Arhgap1 Rho GTPase-activating protein 1 in Cricetulus griseus [G3GYJ1]

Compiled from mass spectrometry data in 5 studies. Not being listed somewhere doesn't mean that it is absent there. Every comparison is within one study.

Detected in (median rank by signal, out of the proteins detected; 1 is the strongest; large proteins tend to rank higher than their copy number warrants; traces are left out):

  CHO-K1 cells	no. 560 of 3700 (4 studies, 250 to 670)
  CHO cells	no. 560 of 1100 (1 study)
  CHO-K1GS cells	no. 1600 of 4700 (1 study)